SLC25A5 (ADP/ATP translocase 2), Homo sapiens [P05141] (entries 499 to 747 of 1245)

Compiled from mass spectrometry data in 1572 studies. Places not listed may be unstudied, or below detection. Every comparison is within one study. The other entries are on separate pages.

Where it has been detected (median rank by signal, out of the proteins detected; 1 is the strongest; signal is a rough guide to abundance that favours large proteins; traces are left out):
* kidney organoids; no. 370 of 3800 (2 studies, 180 to 560)
* iPSC-derived astrocytes; no. 490 of 6800 (3 studies, 21 to 520)
* OCI-Ly1 cells; no. 530 of 7900 (1 study)
* platelets; no. 330 of 3100 (7 studies, 71 to 890)
* BLM cells; no. 530 of 7700 (1 study)
* HFFF2 cells; no. 490 of 6700 (1 study)
* motor cortex; no. 340 of 3000 (1 study)
* Huh7 cells (Homo sapiens with Dengue virus); no. 260 of 1800 (1 study)
* SK-MEL-239 cells; no. 420 of 4700 (1 study)
* urothelial tumor cells; no. 380 of 3700 (1 study)
* stem cell-derived cardiomyocyte aggregates; no. 390 of 4000 (1 study)
* glioblastoma cells; no. 370 of 3600 (7 studies, 47 to 1400)
* naive B cells; no. 360 of 3300 (2 studies, 65 to 650)
* SCaBER cells; no. 460 of 5400 (1 study)
* frontal lobe; no. 340 of 3000 (1 study)
* H9 embryonic stem cells; no. 420 of 4600 (1 study)
* right atrial appendage; no. 400 of 3900 (1 study)
* BeWo b30 cells; no. 400 of 4000 (1 study)
* embryo; no. 220 of 1200 (1 study)
* blood neutrophils; no. 380 of 3500 (8 studies, middle half 320 to 750)
* synovial membrane; no. 530 of 7000 (1 study)
* THP-1 macrophages; no. 440 of 4800 (9 studies, middle half 280 to 640)
* SGBS preadipocytes; no. 330 of 2600 (1 study)
* activated CD4+ T cells; no. 380 of 3400 (1 study)
* placental villi; no. 370 of 3200 (1 study)
* neural stem cells; no. 600 of 8400 (2 studies, 110 to 1100)
* lung; no. 360 of 3100 (9 studies, middle half 190 to 660)
* NCH82 cells; no. 330 of 2600 (1 study)
* HFF-1 cells; no. 450 of 4700 (4 studies, 240 to 860)
* nasal epithelium ALI culture (Homo sapiens with Severe acute respiratory syndrome coronavirus 2); no. 430 of 4300 (1 study)
* lung tumor; no. 460 of 4700 (5 studies, 110 to 940)
* urothelial tumoroids; no. 410 of 3800 (1 study)
* cytotrophoblast progenitor cells; no. 360 of 2900 (1 study)
* maternal-fetal contact region; no. 230 of 1200 (1 study)
* skin; no. 280 of 1800 (13 studies, middle half 170 to 400)
* HPAC cells; no. 330 of 2400 (3 studies, 160 to 430)
* SKM-1 cells; no. 520 of 6000 (1 study)
* thymus; no. 380 of 3100 (1 study)
* intestinal organoids; no. 230 of 1200 (2 studies, 160 to 310)
* gingiva; no. 260 of 1400 (1 study)
* nasal epithelium ALI culture; no. 450 of 4300 (1 study)
* QH cells; no. 410 of 3500 (1 study)
* HPNE cells; no. 360 of 2600 (2 studies, 150 to 560)
* sperm; no. 360 of 2600 (9 studies, middle half 270 to 480)
* cortex-derived Silk-Ovarioids; no. 170 of 580 (1 study)
* Hep3B2.1-7 cells; no. 570 of 6600 (1 study)
* cortical plate; no. 360 of 2600 (1 study)
* breast; no. 460 of 4200 (4 studies, 290 to 640)
* air-liquid interface bronchial epithelial cultures (Homo sapiens with Rhinovirus C); no. 310 of 1900 (1 study)
* monocytes; no. 380 of 2900 (4 studies, 59 to 1000)
* head and neck squamous cell carcinoma tumor; no. 680 of 9200 (1 study)
* SK-MEL-147 cells; no. 630 of 8000 (1 study)
* alveoli; no. 270 of 1400 (1 study)
* C3A cells; no. 420 of 3400 (1 study)
* dermal fibroblasts; no. 510 of 5000 (9 studies, middle half 270 to 790)
* sputum; no. 340 of 2200 (2 studies, 190 to 480)
* myocardium; no. 380 of 2800 (1 study)
* endometrial organoids; no. 240 of 1100 (1 study)
* MCF7-TR cells; no. 260 of 1300 (1 study)
* Expi293F cells; no. 420 of 3400 (1 study)
* NB4 cells; no. 510 of 4900 (2 studies, 240 to 790)
* SW480 and SW620 cells; no. 440 of 3700 (1 study)
* podocytes; no. 380 of 2700 (2 studies, 290 to 470)
* HLE-B3 cells; no. 500 of 4600 (1 study)
* pleura; no. 550 of 5500 (1 study)
* HCT-15 cells; no. 570 of 5900 (2 studies, 270 to 870)
* HEK293T cells (Homo sapiens with Human immunodeficiency virus 2); no. 210 of 820 (1 study)
* endometrial stromal cells; no. 270 of 1300 (1 study)
* ileum; no. 450 of 3500 (1 study)
* Huh7 cells (Homo sapiens with Poliovirus); no. 320 of 1800 (1 study)
* SD-1 cells; no. 570 of 5700 (1 study)
* anus; no. 380 of 2600 (1 study)
* WPMY-1 cells; no. 420 of 3100 (1 study)
* MKN cells; no. 360 of 2200 (1 study)
* Caki-1 cells; no. 320 of 1700 (2 studies, 77 to 560)
* RT-112 cells; no. 390 of 2600 (2 studies, 64 to 710)
* LN-229 cells; no. 340 of 2000 (2 studies)
* iPSC-derived cardiac cells; no. 630 of 6800 (1 study)
* diffuse intrinsic pontine glioma cells; no. 390 of 2600 (1 study)
* SNU-423 cells; no. 620 of 6600 (1 study)
* SCC13 cells; no. 510 of 4400 (1 study)
* medulloblastoma tumor; no. 700 of 8300 (1 study)
* 1321N1 cells; no. 800 of 11000 (1 study)
* hair shaft; no. 160 of 440 (2 studies, 130 to 190)
* high-grade glioma; no. 460 of 3500 (2 studies, 290 to 620)
* SK-N-BE(2) cells (Homo sapiens with Human alphaherpesvirus 3); no. 580 of 5600 (1 study)
* pericytes; no. 630 of 6500 (1 study)
* prostate; no. 400 of 2500 (4 studies, 78 to 960)
* medulla-derived Silk-Ovarioids; no. 190 of 580 (1 study)
* THP-1 cells (Homo sapiens with Semliki Forest virus); no. 560 of 4900 (1 study)
* tonsil; no. 480 of 3600 (2 studies, 280 to 670)
* SW48 cells; no. 460 of 3400 (1 study)
* urinary bladder; no. 440 of 3100 (2 studies, 250 to 630)
* jejunum; no. 100 of 160 (1 study)
* OCI-AML5 cells; no. 620 of 5900 (1 study)
* adipose-derived stem cells; no. 450 of 3100 (1 study)
* NUGC cells; no. 390 of 2200 (1 study)
* KG-1 cells; no. 640 of 6000 (1 study)
* Caco-2 cells; no. 550 of 4500 (7 studies, 38 to 4300)
* SKOV3-IP1 cells; no. 660 of 6300 (1 study)
* HFE cells; no. 340 of 1700 (1 study)
* RC-K8 cells; no. 730 of 7800 (1 study)
* A673 cells; no. 640 of 5900 (2 studies, 390 to 890)
* iPSC-derived podocytes; no. 490 of 3400 (1 study)
* intestinal epithelial cell monolayers; no. 620 of 5500 (1 study)
* neuroblastoma cells; no. 400 of 2300 (2 studies, 320 to 480)
* HK-2 cells (Homo sapiens with Severe acute respiratory syndrome coronavirus 2); no. 550 of 4300 (1 study)
* A1847 cells; no. 560 of 4400 (1 study)
* buccal epithelial cells; no. 180 of 440 (1 study)
* left atrium; no. 610 of 5300 (1 study)
* bone marrow leukemic blasts; no. 390 of 2200 (1 study)
* aortic smooth muscle cells; no. 610 of 5300 (1 study)
* hematopoietic stem cells; no. 500 of 3500 (1 study)
* pancreatic cancer cell lines; no. 500 of 3500 (1 study)
* fibroblasts (Homo sapiens with Human betaherpesvirus 5); no. 710 of 6900 (1 study)
* carotid atherosclerotic plaque; no. 570 of 4400 (1 study)
* left ventricle; no. 610 of 5000 (3 studies, 28 to 620)
* myotubes; no. 430 of 2500 (3 studies, 390 to 1200)
* VCaP cells; no. 680 of 6300 (2 studies, 290 to 1100)
* leukocytes; no. 260 of 880 (1 study)
* H292 cells; no. 360 of 1700 (1 study)
* Huh7 cells (Homo sapiens with Zika virus); no. 370 of 1800 (1 study)
* trigeminal ganglion; no. 420 of 2300 (1 study)
* Huh7 cells (Homo sapiens with MERS coronavirus); no. 720 of 6900 (1 study)
* paraganglioma; no. 510 of 3500 (1 study)
* medulloblastoma; no. 770 of 7700 (2 studies, 670 to 860)
* MOLT-4 cells; no. 650 of 5600 (2 studies, 68 to 1200)
* H226 cells; no. 490 of 3100 (1 study)
* bone marrow mesenchymal stromal cells; no. 620 of 4800 (2 studies, 210 to 1000)
* BJ-5ta cells; no. 710 of 6400 (1 study)
* neutrophils; no. 480 of 2900 (5 studies, 360 to 2000)
* cardiac fibroblasts; no. 440 of 2400 (1 study)
* NCI-H838 cells; no. 500 of 3100 (1 study)
* HepAD38 cells; no. 600 of 4400 (1 study)
* ML-2 cells; no. 690 of 5800 (1 study)
* frontal cortex; no. 550 of 3700 (5 studies, 66 to 2500)
* MM.1S cells; no. 700 of 5900 (7 studies, 29 to 940)
* kidney tubular epithelial cells; no. 890 of 9200 (1 study)
* ventricular zone; no. 470 of 2600 (1 study)
* THP-1 cells (Homo sapiens with Mycobacterium marinum); no. 520 of 3100 (1 study)
* B cells; no. 460 of 2400 (2 studies, 55 to 870)
* SK-N-SH cells; no. 540 of 3300 (1 study)
* feces; no. 230 of 610 (1 study)
* A-498 cells; no. 820 of 7400 (1 study)
* CD4+CCR6+ T cells; no. 670 of 5000 (1 study)
* HEK293T cells (Homo sapiens with Human immunodeficiency virus 1); no. 270 of 800 (1 study)
* KG-1a cells; no. 740 of 6000 (1 study)
* bone marrow stromal cells; no. 510 of 2800 (2 studies, 130 to 900)
* SiHa cells; no. 370 of 1400 (1 study)
* skin fibroblasts; no. 620 of 4100 (9 studies, middle half 460 to 640)
* trophectoderm stem cells; no. 530 of 3000 (1 study)
* IMR-90 cells; no. 840 of 7500 (1 study)
* testis; no. 610 of 3900 (2 studies, 590 to 620)
* SIG-M5 cells; no. 750 of 5800 (1 study)
* MM6 cells; no. 760 of 5900 (1 study)
* SW1990 cells; no. 820 of 7000 (1 study)
* CD34+ hematopoietic stem/progenitor cells; no. 820 of 7000 (1 study)
* trophoblast stem cells; no. 650 of 4400 (1 study)
* umbilical cord blood; no. 460 of 2200 (1 study)
* EOL-1 cells; no. 760 of 5900 (1 study)
* bone marrow reticulocytes; no. 420 of 1700 (1 study)
* HFFF-TERT fibroblasts (Homo sapiens with Vaccinia virus); no. 830 of 6900 (2 studies, 400 to 1300)
* fibroblasts (Homo sapiens with human cytomegalovirus); no. 810 of 6600 (1 study)
* SK-N-SH cells (Homo sapiens with West Nile virus); no. 570 of 3200 (1 study)
* pancreatic tumor; no. 870 of 7600 (3 studies, 200 to 1200)
* lung alveoli; no. 410 of 1700 (1 study)
* double-positive cells; no. 760 of 5800 (1 study)
* placental villi (Homo sapiens with Zika virus); no. 570 of 3200 (1 study)
* meningioma; no. 400 of 1600 (2 studies, 200 to 610)
* glioblastoma tumor; no. 560 of 3100 (1 study)
* hESC-derived organoids; no. 850 of 7200 (1 study)
* neurons; no. 760 of 5800 (1 study)
* white matter; no. 450 of 2000 (6 studies, 87 to 1300)
* HEK293 Flp-In cells; no. 930 of 8400 (1 study)
* 786-O cells; no. 410 of 1600 (1 study)
* pancreatic duct-like organoids; no. 730 of 5200 (2 studies, 450 to 1000)
* seminal vesicle; no. 440 of 1800 (1 study)
* oral squamous cell carcinoma tissue; no. 420 of 1700 (1 study)
* A431/CCKBR cells; no. 610 of 3500 (1 study)
* brown adipocytes; no. 570 of 3100 (1 study)
* SK-N-SH cells (Homo sapiens with Japanese encephalitis virus); no. 580 of 3200 (1 study)
* subcutaneous adipose tissue; no. 650 of 3900 (3 studies, 510 to 1400)
* circulating osteoprogenitor cells; no. 560 of 2900 (1 study)
* arterial media; no. 270 of 670 (1 study)
* KM12 cells; no. 780 of 5500 (2 studies, 15 to 1500)
* synovial fibroblasts; no. 590 of 3200 (2 studies, 110 to 1100)
* fibroblastic foci; no. 480 of 2000 (2 studies, 300 to 640)
* Huh7 cells (Homo sapiens with SARS coronavirus); no. 860 of 6500 (1 study)
* HFFF-TERT fibroblasts; no. 880 of 6900 (2 studies, 510 to 1300)
* neural progenitor cells; no. 670 of 4000 (6 studies, 140 to 1300)
* SUIT-2.028 cells; no. 440 of 1700 (1 study)
* HFFF-TERT fibroblasts (Homo sapiens with human cytomegalovirus); no. 810 of 5800 (1 study)
* placenta barrier model; no. 900 of 7000 (1 study)
* SU-DIPGXIII cells; no. 550 of 2600 (1 study)
* placenta; no. 430 of 1600 (3 studies, 220 to 1000)
* cortical organoids; no. 760 of 4900 (4 studies, 150 to 2500)
* Caki-2 cells; no. 330 of 910 (1 study)
* retinal pigment epithelium; no. 930 of 7100 (1 study)
* PL-21 cells; no. 840 of 5700 (1 study)
* dermal lymphatic endothelial cells; no. 760 of 4600 (1 study)
* induced neurons; no. 890 of 6400 (5 studies, 320 to 2500)
* IMR-32 cells; no. 630 of 3200 (1 study)
* SK-N-SH cells (Homo sapiens with Severe acute respiratory syndrome coronavirus 2); no. 770 of 4600 (1 study)
* saliva (microbial community with Homo sapiens); no. 380 of 1100 (1 study)
* hippocampus; no. 730 of 4100 (4 studies, 150 to 910)
* OCI-AML3 cells; no. 750 of 4300 (3 studies, 220 to 920)
* NB1 cells; no. 1000 of 8300 (2 studies, 60 to 2000)
* SeAx cells; no. 670 of 3500 (1 study)
* induced regulatory T cells; no. 680 of 3500 (1 study)
* epiretinal membrane; no. 390 of 1200 (1 study)
* breast lobules; no. 350 of 900 (1 study)
* OCI-AML2 cells; no. 850 of 5200 (2 studies, 840 to 860)
* liver microtissues; no. 420 of 1300 (1 study)
* right atrium; no. 850 of 5200 (2 studies, 620 to 1100)
* right ventricle myocardium; no. 610 of 2600 (1 study)
* NBL-S cells; no. 750 of 3900 (1 study)
* Ewing sarcoma xenograft tumors (Homo sapiens with Mus musculus); no. 900 of 5600 (1 study)
* hTERT RPE-1 cells; no. 1000 of 7100 (3 studies, 300 to 1700)
* HFF-1 cells (Homo sapiens with Monkeypox virus); no. 670 of 3000 (1 study)
* Mono-Mac-6 cells; no. 940 of 6000 (1 study)
* HMEC-1 cells; no. 700 of 3300 (1 study)
* NCI-H929 cells; no. 1100 of 8500 (1 study)
* ocular surface; no. 490 of 1600 (1 study)
* kidney stone; no. 240 of 400 (1 study)
* blood platelets; no. 620 of 2600 (4 studies, 88 to 2000)
* ME-1 cells; no. 930 of 5800 (1 study)
* heart left ventricle; no. 780 of 4000 (4 studies, 510 to 1100)
* NCI-H292 cells; no. 560 of 2000 (1 study)
* HFFF-TERT fibroblasts (Homo sapiens with Human betaherpesvirus 5); no. 1000 of 7000 (2 studies, 760 to 1300)
* THP-1 macrophages (Homo sapiens with Vaccinia virus); no. 1100 of 7200 (1 study)
* PLB-985 cells; no. 960 of 5900 (1 study)
* ARPE-19 cells; no. 1000 of 6600 (2 studies, 310 to 1700)
* cancer cell lines; no. 1100 of 6900 (2 studies, 1000 to 1100)
* RS4;11 cells; no. 1000 of 5800 (1 study)
* SET-2 cells; no. 1000 of 5900 (1 study)
* pericytes (Homo sapiens with Human immunodeficiency virus 1 with Severe acute respiratory syndrome coronavirus 2); no. 1100 of 6500 (1 study)
* triple-negative breast cancer cells; no. 640 of 2300 (1 study)
* bone marrow mesenchymal stem cells; no. 860 of 4000 (3 studies, 290 to 1900)
* OKF6/TERT1 cells; no. 880 of 4100 (1 study)
* vertebral bone marrow; no. 380 of 760 (1 study)
* peripheral blood leukocytes; no. 880 of 4100 (1 study)
* adrenal medulla; no. 680 of 2400 (1 study)
* iPSC-derived skeletal muscle cells; no. 470 of 1200 (1 study)
* NLF cells; no. 830 of 3600 (1 study)
* pericytes (Homo sapiens with Severe acute respiratory syndrome coronavirus 2); no. 1100 of 6500 (1 study)
* naive T cells; no. 1000 of 5400 (1 study)
* dorsolateral prefrontal cortex; no. 750 of 2800 (1 study)
* TIG-3 cells; no. 1100 of 6700 (1 study)
* cortical neurons; no. 660 of 2200 (1 study)